# ANGPTL3, Angiopoietin-related protein 3 in Homo sapiens

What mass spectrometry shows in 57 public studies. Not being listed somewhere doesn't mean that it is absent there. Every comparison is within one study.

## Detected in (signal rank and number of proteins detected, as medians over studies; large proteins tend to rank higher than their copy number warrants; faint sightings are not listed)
• blood serum: #240 of 480 (5 studies, 200 to 290)
• blood plasma: #380 of 670 (9 studies, middle half 330 to 470)
• liver spheroids: #1200 of 5900 (1 study)
• pancreatic β-like cell spheroids: #1200 of 2400 (1 study)
• hepatocyte spheroids: #1600 of 3200 (3 studies, 1100 to 2100)
• hepatocytes: #2700 of 5200 (2 studies, 2700 to 2800)
• CD4+CCR6+ T cells: #2700 of 5000 (1 study)
• Huh7 cells: #3800 of 9000 (4 studies, 3600 to 4600)
• liver: #3400 of 5700 (6 studies, 2100 to 4600)
• metastatic pancreatic ductal adenocarcinoma tumor: #4000 of 7000 (1 study)
• kidney: #4100 of 6400 (1 study)
• SK-MEL-28 cells: #5500 of 11000 (1 study)
• Huh7 cells (Homo sapiens with Severe acute respiratory syndrome coronavirus 2): #4700 of 7600 (1 study)
• SW620 cells: #4900 of 7200 (1 study)
• foreskin fibroblasts: #6100 of 8800 (1 study)
• MDA-MB-468 cells: #7600 of 11000 (1 study)

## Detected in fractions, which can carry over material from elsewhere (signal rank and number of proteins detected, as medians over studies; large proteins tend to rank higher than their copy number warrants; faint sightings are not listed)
• iPSC-derived cardiomyocytes, culture medium: #120 of 1500 (1 study)
• blood serum, depleted of abundant proteins: #120 of 750 (2 studies, 60 to 180)
• blood plasma, depleted of abundant proteins: #300 of 2200 (5 studies, 180 to 660)
• MDA-MB-231 cells, mitochondria: #520 of 2100 (1 study)

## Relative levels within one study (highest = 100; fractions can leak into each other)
• Huh7 cells 100, HuH-1 cells 33, Hep3B cells 8, PH5CH hepatocytes 5, down to HLE cells 1
• Huh7 cells 100, HuH-1 cells 33, Hep3B cells 8, PH5CH cells 5, down to HLE cells 1

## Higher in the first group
• subarachnoid hemorrhage vs control — cerebrospinal fluid from human patients — 2x (n=4)
• embryoid body differentiation vs undifferentiated stem cells — embryoid bodies differentiated from human HS980 embryonic stem cells vs human HS980 embryonic stem cells — 2.7x (n=3)
• two weeks vs one week in culture, untreated — 3D spheroids of primary human hepatocytes — 2.9x (n=3)
• day 13 of differentiation vs day 0 iPSCs — human Ff-I01 iPSCs differentiated into hepatocyte-like cells in 2D culture — 7.8x (n=3)
• day 17 of differentiation vs day 0 iPSCs — human Ff-I01 iPSCs differentiated into hepatocyte-like cells in 2D culture — 46x (n=2)
• day 21 of differentiation vs day 0 iPSCs — human Ff-I01 iPSCs differentiated into hepatocyte-like cells in 2D culture — 89x (n=3)
• MVA infection (12 h) vs mock-infected (12 h) — PMA-differentiated human THP-1 macrophages — 2.7x (n=2)
• MVA infection with cytosine arabinoside (12 h) vs mock-infected (12 h) — PMA-differentiated human THP-1 macrophages — 2.5x (n=2)
• CKD stage 5 vs healthy controls — urine of adult people — 18x (n=6)
• CKD stage 5 vs CKD stage 1 — urine of adult people — 33x (n=9)
• reconditioning with whole blood vs decellularized — tissue-engineered human veins — 3.3x (n=15)

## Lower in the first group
• 260 weeks of antiviral treatment vs baseline — serum of patients with chronic hepatitis B — 2.3x (n=38)
• 5 µM tebufenpyrad (24 h) vs DMSO solvent control — culture medium of differentiated human HepaRG cells — 5.9x (n=3)
• 10 µM tebufenpyrad (24 h) vs DMSO solvent control — culture medium of differentiated human HepaRG cells — 13x (n=3)
• 10 µM tebufenpyrad vs DMSO solvent control, 24 h — culture medium of differentiated human HepaRG cells — 8.2x (n=3)
• serum-free substitute vs fetal bovine serum at seeding, 1 week culture — 3D spheroids of primary human hepatocytes — 8x (n=4)
• serum-free substitute vs fetal bovine serum at seeding, 2 weeks culture — 3D spheroids of primary human hepatocytes — 7.3x (n=4)
• serum-free substitute vs fetal bovine serum at seeding, 3 weeks culture — 3D spheroids of primary human hepatocytes — 5.3x (n=4)
• 5 uM alpha-amanitin (24 h) vs DMSO control — secretome (conditioned medium) of human Huh-7 cells — 3.8x (n=2)
• Inflachromene (5 days) vs untreated — proliferative early-passage human IMR90 lung fibroblasts — quantified only in untreated (n=3)
• palbociclib (7 days) vs DMSO — serum-free culture medium of human MDA-MB-231 breast cancer cells — 1.9x (n=3)
• diclofenac (6 h) vs untreated — primary human hepatocytes in culture — 2.3x (n=3)

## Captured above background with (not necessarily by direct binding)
• nanoparticle set A enrichment vs no nanoparticles — human cerebrospinal fluid peptides in the flow-through of mixed-mode anion exchange glycopeptide enrichment — quantified only in Nanoparticle A (n=2)
• nanoparticle set B enrichment vs no nanoparticles — human cerebrospinal fluid peptides in the flow-through of mixed-mode anion exchange glycopeptide enrichment — quantified only in Nanoparticle B (n=2)